**Fecal polar metabolites (positive ion mode) in epileptic dogs fed a medium-chain triglyceride diet or a long-chain triglyceride placebo diet**

Dogs with drug-resistant idiopathic epilepsy were randomized, double-blind, to three months on a diet enriched in medium-chain triglycerides (MCT) or an isocaloric placebo diet based on long-chain triglycerides. MCT are rapidly oxidised fats that favour ketone body production and have been proposed to help control seizures. Feces collected at the end of the trial were analysed with a targeted positive-mode LC–MS panel.

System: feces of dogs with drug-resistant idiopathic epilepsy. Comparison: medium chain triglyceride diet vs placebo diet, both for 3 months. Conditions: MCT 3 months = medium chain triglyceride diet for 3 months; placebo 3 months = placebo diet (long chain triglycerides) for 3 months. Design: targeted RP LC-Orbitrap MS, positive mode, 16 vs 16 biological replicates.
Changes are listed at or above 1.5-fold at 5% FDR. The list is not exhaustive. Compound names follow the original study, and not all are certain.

Of 48 compounds tested, none was higher and 1 lower in “MCT 3 months” than in “placebo 3 months”.

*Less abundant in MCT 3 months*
* Histamine | 3-fold, q=0.04

Histamine is lower in feces of MCT-fed dogs. In the gut, histamine can be produced by bacteria that decarboxylate histidine, so this fits a shift in histidine metabolism linked to changes in the microbiota. It is a single compound from a modest targeted panel and should be read as a lead rather than a pathway-wide effect.